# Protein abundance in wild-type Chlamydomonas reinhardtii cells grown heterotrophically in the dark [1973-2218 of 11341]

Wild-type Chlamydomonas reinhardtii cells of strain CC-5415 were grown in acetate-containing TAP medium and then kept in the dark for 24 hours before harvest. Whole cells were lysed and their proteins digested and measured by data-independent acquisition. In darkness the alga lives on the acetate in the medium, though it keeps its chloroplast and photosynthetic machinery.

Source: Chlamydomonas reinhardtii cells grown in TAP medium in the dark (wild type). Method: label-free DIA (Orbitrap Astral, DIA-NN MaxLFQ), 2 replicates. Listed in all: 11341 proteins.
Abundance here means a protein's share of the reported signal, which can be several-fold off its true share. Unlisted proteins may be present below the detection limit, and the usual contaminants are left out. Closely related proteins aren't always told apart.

* EF-hand domain-containing protein (CHLRE_17g704600v5)	52 ppm
* Calcineurin-like phosphoesterase domain-containing protein (CHLRE_13g589870v5)	52 ppm
* SnoaL-like domain-containing protein (CHLRE_11g478100v5)	52 ppm
* NnrU domain-containing protein (CHLRE_19g750247v5)	52 ppm
* S1 motif domain-containing protein (CHLRE_10g428750v5)	52 ppm
* NAD-dependent epimerase/dehydratase domain-containing protein (CHLRE_03g199150v5)	52 ppm
* Protein kinase domain-containing protein (CHLRE_03g154250v5)	52 ppm
* histone deacetylase (CHLRE_09g387393v5)	51 ppm
* Protein VACUOLELESS1 (CHLRE_03g199311v5)	51 ppm
* Uncharacterized protein (CHLRE_01g014000v5)	51 ppm
* FAD-dependent oxidoreductase domain-containing protein 1 (CHLRE_07g346800v5)	51 ppm
* Serine/threonine-protein phosphatase (CHLRE_06g308350v5)	51 ppm
* Uncharacterized protein (CHLRE_10g428650v5)	51 ppm
* NAD(P)-binding domain-containing protein (CHLRE_13g608000v5)	51 ppm
* Proline dehydrogenase (CHLRE_01g036850v5)	51 ppm
* Uncharacterized protein (CHLRE_04g213050v5)	51 ppm
* Uncharacterized protein (CHLRE_02g079300v5)	51 ppm
* tRNA uridine 5-carboxymethylaminomethyl modification enzyme C-terminal subdomain domain-containing protein (CHLRE_10g428678v5)	51 ppm
* Cre02.g095092_4532.1.p	51 ppm
* DNA-directed RNA polymerases I, II, and III subunit RPABC1 (CHLRE_09g403219v5)	51 ppm
* Intraflagellar transport protein 25 (IFT25)	51 ppm
* Nudix hydrolase domain-containing protein (CHLRE_08g381800v5)	51 ppm
* PLD phosphodiesterase domain-containing protein (CHLRE_03g145127v5)	51 ppm
* Uncharacterized protein (CHLRE_16g682200v5)	51 ppm
* Flagellar associated protein (CHLRE_12g487700v5)	51 ppm
* DUF1995 domain-containing protein (CHLRE_03g184550v5)	50 ppm
* NADP-dependent oxidoreductase domain-containing protein (CHLRE_04g216350v5)	50 ppm
* Nucleoporin Nup54 alpha-helical domain-containing protein (CHLRE_12g542950v5)	50 ppm
* Splicing factor 3A subunit 1 (CHLRE_06g307450v5)	50 ppm
* Uncharacterized protein (CHLRE_09g391282v5)	50 ppm
* MIP18 family-like domain-containing protein (CHLRE_01g045902v5)	50 ppm
* Uncharacterized protein (CHLRE_06g292700v5)	50 ppm
* Iron-sulfur cluster biosynthesis family (CHLRE_07g338350v5)	50 ppm
* Tyrosine specific protein phosphatases domain-containing protein (CHLRE_02g077650v5)	50 ppm
* Electron transfer flavoprotein-ubiquinone oxidoreductase (CHLRE_02g094300v5)	50 ppm
* Uncharacterized protein (CHLRE_12g502300v5)	50 ppm
* Quinolinate synthase, chloroplastic (CHLRE_06g251450v5)	50 ppm
* Uncharacterized protein (CHLRE_17g709950v5)	50 ppm
* hexokinase (CHLRE_02g117500v5)	50 ppm
* Mitochondrial carrier protein (CHLRE_06g286250v5)	50 ppm
* USP domain-containing protein (CHLRE_12g508250v5)	50 ppm
* Uncharacterized protein (CHLRE_16g659900v5)	50 ppm
* Uncharacterized protein (CHLRE_03g178500v5)	50 ppm
* Mitochondrial cardiolipin hydrolase (CHLREDRAFT_190403)	50 ppm
* Sperm-associated antigen 6 (CHLRE_09g394251v5)	50 ppm
* Uncharacterized protein (CHLRE_12g523950v5)	50 ppm
* 60S ribosomal export protein NMD3 (CHLRE_15g640250v5)	50 ppm
* DUF924 domain-containing protein (CHLRE_07g329650v5)	50 ppm
* Uncharacterized protein (CHLRE_02g077401v5)	50 ppm
* Aldose 1-epimerase (CHLRE_06g262050v5)	50 ppm
* Protein OSCP1 (CHLRE_17g732100v5)	50 ppm
* Mitochondrial NADH:ubiquinone oxidoreductase 7.5 kDa subunit (CHLRE_10g459750v5)	49 ppm
* CreCp.g802305_4532.1.p	49 ppm
* Uncharacterized protein (CHLRE_06g273550v5)	49 ppm
* Uncharacterized protein (CHLRE_14g625500v5)	49 ppm
* Bis(5'-adenosyl)-triphosphatase (CHLRE_17g698266v5)	49 ppm
* glucose-6-phosphate dehydrogenase (NADP(+)) (CHLRE_17g725550v5)	49 ppm
* Arf-GAP domain-containing protein (CHLRE_17g715350v5)	49 ppm
* Coenzyme Q-binding protein COQ10 START domain-containing protein (CHLRE_14g616250v5)	49 ppm
* Squalene synthase (CHLRE_03g175250v5)	49 ppm
* Uncharacterized protein (CHLRE_02g091500v5)	49 ppm
* Charged multivesicular body protein 5 (CHLRE_13g577950v5)	49 ppm
* Alpha-2-macroglobulin domain-containing protein (CHLRE_16g677765v5)	49 ppm
* Thioredoxin domain-containing protein (CHLRE_02g104350v5)	49 ppm
* Peptidase M11 gametolysin domain-containing protein (CHLRE_06g278165v5)	49 ppm
* Kinesin motor domain-containing protein (CHLRE_10g418950v5)	49 ppm
* PBP domain-containing protein (CHLRE_15g635067v5)	49 ppm
* HECT-type E3 ubiquitin transferase (CHLRE_01g012450v5)	49 ppm
* Plastid lipid-associated protein/fibrillin conserved domain-containing protein (CHLRE_12g503350v5)	48 ppm
* Uncharacterized protein (CHLRE_11g467594v5)	48 ppm
* Uncharacterized protein (CHLRE_03g149150v5)	48 ppm
* PUA domain-containing protein (CHLRE_17g705850v5)	48 ppm
* Short-chain dehydrogenase/reductase (CHLRE_16g675450v5)	48 ppm
* AAA+ ATPase domain-containing protein (CHLRE_11g476050v5)	48 ppm
* Uncharacterized protein (CHLRE_17g722250v5)	48 ppm
* Rhodanese domain-containing protein (CHLRE_13g602650v5)	48 ppm
* Coiled-coil domain-containing protein (CHLRE_14g629500v5)	48 ppm
* Syntaxin 6 (CHLRE_06g290100v5)	48 ppm
* Pherophorin domain-containing protein (CHLRE_07g330750v5)	48 ppm
* Nucleolar protein 10 (CHLRE_05g237700v5)	48 ppm
* Activator of Hsp90 ATPase AHSA1-like N-terminal domain-containing protein (CHLRE_08g358539v5)	48 ppm
* SM/Sec1-family protein (CHLRE_11g467699v5)	48 ppm
* Putative D-lactate dehydrogenase (CHLRE_07g324550v5)	48 ppm
* EF-hand domain-containing protein (CHLRE_07g347050v5)	48 ppm
* Protein kinase domain-containing protein (CHLRE_17g700133v5)	48 ppm
* Uncharacterized protein (CHLRE_09g395100v5)	48 ppm
* Autophagy-related protein (CHLRE_16g689650v5)	48 ppm
* UspA domain-containing protein (CHLRE_07g356850v5)	48 ppm
* GYF domain-containing protein (CHLRE_04g225350v5)	48 ppm
* Cre01.g066552_4532.1.p	48 ppm
* Flavodoxin-like domain-containing protein (CHLRE_12g531900v5)	48 ppm
* Uncharacterized protein (CHLRE_03g163050v5)	48 ppm
* Peptide-methionine (R)-S-oxide reductase (CHLRE_03g195850v5)	48 ppm
* Uncharacterized protein (CHLRE_06g272500v5)	48 ppm
* Glucose-6-phosphate 1-epimerase (CHLRE_05g234651v5)	48 ppm
* NIF system FeS cluster assembly NifU C-terminal domain-containing protein (CHLRE_17g710800v5)	48 ppm
* Uncharacterized protein (CHLRE_10g463150v5)	47 ppm
* Elongation factor Tu, chloroplastic (CHLRE_07g335200v5)	47 ppm
* Uncharacterized protein (CHLRE_11g467601v5)	47 ppm
* FAD-binding domain-containing protein (CHLRE_11g468350v5)	47 ppm
* Uncharacterized protein (CHLRE_13g563150v5)	47 ppm
* VPS10 domain-containing protein (CHLRE_16g662250v5)	47 ppm
* Cre16.g683050_4532.1.p	47 ppm
* WH1 domain-containing protein (CHLRE_07g339250v5)	47 ppm
* Uncharacterized protein (CHLRE_09g403800v5)	47 ppm
* Translation initiation factor IF-3 (CHLRE_01g001550v5)	47 ppm
* EF-hand domain-containing protein (CHLRE_03g200050v5)	47 ppm
* Uncharacterized protein (CHLRE_02g099800v5)	47 ppm
* GYF domain-containing protein (CHLRE_17g727100v5)	47 ppm
* Uncharacterized protein (CHLRE_06g291550v5)	47 ppm
* RRM domain-containing protein (CHLRE_07g330300v5)	47 ppm
* Uncharacterized protein (CHLRE_14g628350v5)	47 ppm
* Band 7 domain-containing protein (CHLRE_16g690879v5)	47 ppm
* Flagellar radial spoke protein 1 (RSP1)	47 ppm
* Uncharacterized protein (CHLRE_16g684350v5)	47 ppm
* Polymerase nucleotidyl transferase domain-containing protein (CHLRE_12g552650v5)	47 ppm
* Uncharacterized protein (CHLRE_17g708250v5)	47 ppm
* Guanylate cyclase domain-containing protein (CHLRE_16g676800v5)	46 ppm
* Protein kinase domain-containing protein (CHLRE_03g168150v5)	46 ppm
* glyceraldehyde-3-phosphate dehydrogenase (NADP(+)) (phosphorylating) (CHLRE_07g354200v5)	46 ppm
* Uncharacterized protein (CHLRE_07g335750v5)	46 ppm
* Myosin heavy chain (CHLRE_16g658650v5)	46 ppm
* Uncharacterized protein (CHLRE_03g144504v5)	46 ppm
* YdbS-like PH domain-containing protein (CHLRE_07g321300v5)	46 ppm
* Amine oxidase domain-containing protein (CHLRE_16g674950v5)	46 ppm
* Rhodanese domain-containing protein (CHLRE_06g271200v5)	46 ppm
* Uncharacterized protein (CHLRE_06g262250v5)	46 ppm
* AD domain-containing protein (CHLRE_10g421850v5)	46 ppm
* Amine oxidase domain-containing protein (CHLRE_09g389250v5)	46 ppm
* Fe-S metabolism associated domain-containing protein (CHLRE_06g309717v5)	46 ppm
* 60S ribosome subunit biogenesis protein NIP7 homolog (CHLRE_12g528900v5)	46 ppm
* Methyltransferase domain-containing protein (CHLRE_06g259401v5)	46 ppm
* Adenylate kinase isoenzyme 6 homolog (CHLRE_02g081550v5)	46 ppm
* Uncharacterized protein (CHLRE_12g503450v5)	46 ppm
* ZN622/Rei1/Reh1 zinc finger C2H2-type domain-containing protein (CHLRE_17g716400v5)	46 ppm
* Uncharacterized protein (CHLRE_08g376000v5)	46 ppm
* Uncharacterized protein (CHLRE_06g292500v5)	46 ppm
* AAA+ ATPase domain-containing protein (CHLRE_17g716050v5)	46 ppm
* NEF1-like protein (CHLRE_01g018050v5)	46 ppm
* Uncharacterized protein (CHLRE_07g345500v5)	46 ppm
* Uncharacterized protein (CHLRE_06g281050v5)	46 ppm
* Uncharacterized protein (CHLRE_17g728150v5)	46 ppm
* Rhodanese domain-containing protein (CHLRE_05g247450v5)	46 ppm
* Meiosis-specific nuclear structural protein 1 (CHLRE_17g737100v5)	46 ppm
* Fe/B12 periplasmic-binding domain-containing protein (CHLRE_06g278168v5)	46 ppm
* S1 motif domain-containing protein (CHLRE_09g403182v5)	46 ppm
* Glycosyltransferase (CHLRE_07g332500v5)	45 ppm
* NADH:ubiquinone oxidoreductase intermediate-associated protein 30 domain-containing protein (CHLRE_05g244800v5)	45 ppm
* Uncharacterized protein (CHLRE_08g365100v5)	45 ppm
* VHS domain-containing protein (CHLRE_06g292000v5)	45 ppm
* Signal recognition particle subunit SRP68 (CHLRE_06g267100v5)	45 ppm
* Uncharacterized protein (CHLRE_10g444500v5)	45 ppm
* UBC core domain-containing protein (CHLRE_08g370850v5)	45 ppm
* Serine decarboxylase (CHLRE_01g038250v5)	45 ppm
* Succinate dehydrogenase assembly factor 2, mitochondrial (CHLRE_12g550750v5)	45 ppm
* Programmed cell death protein 5 (CHLRE_12g557800v5)	45 ppm
* Uncharacterized protein (CHLRE_09g407250v5)	45 ppm
* Ribosome biogenesis protein SLX9 (CHLRE_06g248800v5)	45 ppm
* ACB domain-containing protein (CHLRE_02g074650v5)	45 ppm
* Chromo domain-containing protein (CHLRE_04g231026v5)	45 ppm
* Iron-sulfur cluster assembly protein (CHLRE_13g568850v5)	45 ppm
* RNB domain-containing protein (CHLRE_03g208100v5)	45 ppm
* Uncharacterized protein (CHLRE_03g154950v5)	45 ppm
* 1,4-alpha-glucan branching enzyme (CHLRE_06g289850v5)	45 ppm
* Protein YIP (CHLRE_07g326400v5)	45 ppm
* PDEase domain-containing protein (CHLRE_13g603000v5)	45 ppm
* Protein phosphatase (CHLRE_06g256300v5)	45 ppm
* Uncharacterized protein (CHLRE_07g341100v5)	45 ppm
* Starch synthase, chloroplastic/amyloplastic (CHLRE_04g215150v5)	45 ppm
* ADP-ribosylglycohydrolase (CHLRE_16g674700v5)	45 ppm
* 1,4-alpha-glucan branching enzyme (CHLRE_06g270100v5)	45 ppm
* Nucleoside diphosphate kinase (CHLRE_12g558700v5)	45 ppm
* ATP-dependent RNA helicase (CHLRE_16g662000v5)	45 ppm
* Protein kinase domain-containing protein (CHLRE_02g117050v5)	45 ppm
* ATP citrate synthase (CHLRE_05g241850v5)	44 ppm
* Cre16.g668800_4532.1.p	44 ppm
* Cilia- and flagella-associated protein 52 (CHLRE_12g489750v5)	44 ppm
* DNA mismatch repair proteins mutS family domain-containing protein (CHLRE_06g250850v5)	44 ppm
* Uncharacterized protein (CHLRE_10g439350v5)	44 ppm
* L-ascorbate peroxidase (CHLRE_06g285150v5)	44 ppm
* Sulfite oxidase (CHLRE_04g217929v5)	44 ppm
* Methylthioribose-1-phosphate isomerase (CHLRE_16g673550v5)	44 ppm
* CreCp.g802289_4532.1.p	44 ppm
* GrpE protein homolog (CHLRE_14g632000v5)	44 ppm
* Phosphoglycolate phosphatase (CHLRE_10g438100v5)	44 ppm
* Cytoplasmic dynein 2 heavy chain 1 (CHLRE_06g250300v5)	44 ppm
* Cre13.g585301_4532.1.p	44 ppm
* Proteasome subunit beta (CHLRE_10g461950v5)	44 ppm
* tRNA (guanine-N(7)-)-methyltransferase non-catalytic subunit (CHLRE_08g374800v5)	44 ppm
* Ketoreductase domain-containing protein (CHLRE_03g191850v5)	44 ppm
* RRM domain-containing protein (CHLRE_02g104650v5)	44 ppm
* NADH:flavin oxidoreductase/NADH oxidase N-terminal domain-containing protein (CHLRE_01g050150v5)	44 ppm
* PPM-type phosphatase domain-containing protein (CHLRE_04g229494v5)	44 ppm
* ubiquitinyl hydrolase 1 (CHLRE_07g336200v5)	44 ppm
* Uncharacterized protein (CHLRE_16g675188v5)	44 ppm
* Haloacid dehalogenase (CHLRE_06g278117v5)	44 ppm
* Band 7 domain-containing protein (CHLRE_19g750847v5)	44 ppm
* Protein kinase domain-containing protein (CHLRE_02g075850v5)	44 ppm
* Complex 1 LYR protein domain-containing protein (CHLRE_08g382850v5)	44 ppm
* SPOC domain-containing protein (CHLRE_03g155850v5)	44 ppm
* Uncharacterized protein (CHLRE_02g107150v5)	44 ppm
* Cation/H+ exchanger domain-containing protein (CHLRE_01g034150v5)	44 ppm
* Uncharacterized protein (CHLRE_12g507550v5)	44 ppm
* Uncharacterized protein (CHLRE_12g513500v5)	44 ppm
* Uncharacterized protein (CHLRE_12g536800v5)	44 ppm
* Casein kinase II subunit beta (CHLRE_01g016556v5)	44 ppm
* TRAM domain-containing protein (CHLRE_12g501100v5)	44 ppm
* Conserved oligomeric Golgi complex subunit 7 (CHLRE_02g086700v5)	44 ppm
* Uncharacterized protein (CHLRE_11g468377v5)	44 ppm
* SRCR domain-containing protein (CHLRE_01g042300v5)	43 ppm
* Galactose oxidase (CHLRE_16g685500v5)	43 ppm
* Uncharacterized protein (CHLRE_01g029100v5)	43 ppm
* Cre12.g801343_4532.1.p	43 ppm
* phosphoribosylglycinamide formyltransferase 1 (CHLRE_12g550700v5)	43 ppm
* Uncharacterized protein (CHLRE_03g195450v5)	43 ppm
* Cre06.g257000_4532.1.p	43 ppm
* Ubiquinol oxidase (CHLRE_07g350750v5)	43 ppm
* Cleft lip and palate associated transmembrane protein (CHLRE_09g397900v5)	43 ppm
* PSP proline-rich domain-containing protein (CHLRE_12g514450v5)	43 ppm
* Uncharacterized protein (CHLRE_12g535400v5)	43 ppm
* Glycosyl hydrolase family 13 catalytic domain-containing protein (CHLRE_17g698850v5)	43 ppm
* Amidinotransferase (CHLRE_06g267350v5)	43 ppm
* DNA topoisomerase I (CHLRE_03g178600v5)	43 ppm
* Translation initiation factor eIF2B subunit beta (CHLRE_16g662902v5)	43 ppm
* Uncharacterized protein (CHLRE_02g087100v5)	43 ppm
* Rieske domain-containing protein (CHLRE_06g278245v5)	43 ppm
* 2,4-dienoyl-CoA reductase [(3E)-enoyl-CoA-producing] (CHLRE_17g731850v5)	43 ppm
* Glycoside hydrolase (CHLRE_03g171050v5)	43 ppm
* Ferredoxin (CHLRE_07g346450v5)	43 ppm
* FACT complex subunit (CHLRE_12g540076v5)	43 ppm
* Midasin (CHLRE_03g161800v5)	43 ppm
* Stage V sporulation protein S (CHLRE_06g258850v5)	43 ppm
* RNA helicase (CHLRE_07g352251v5)	43 ppm
* rRNA methyltransferase 1, mitochondrial (CHLRE_13g566150v5)	43 ppm
* Protein ENHANCED DISEASE RESISTANCE 2 C-terminal domain-containing protein (CHLRE_17g745697v5)	43 ppm
* Molybdopterin biosynthesis protein CNX1 (CHLRE_10g451400v5)	43 ppm
* S1 motif domain-containing protein (CHLRE_12g496450v5)	43 ppm
* Nuclear pore protein (CHLRE_17g717800v5)	43 ppm
* Methyltransferase FkbM domain-containing protein (CHLRE_02g103000v5)	43 ppm
* Epidermal growth factor receptor substrate 15 (CHLRE_06g304800v5)	42 ppm
* Pre-mRNA-splicing factor SPF27 (CHLRE_17g697350v5)	42 ppm
* Translocase of chloroplast 159/132 membrane anchor domain-containing protein (CHLRE_17g707500v5)	42 ppm
* AAA+ ATPase domain-containing protein (CHLRE_03g201100v5)	42 ppm
* Nitroreductase domain-containing protein (CHLRE_10g457100v5)	42 ppm
* ARID domain-containing protein (CHLRE_12g508050v5)	42 ppm
* UDP-glucose:glycoprotein glucosyltransferase (CHLRE_05g233303v5)	42 ppm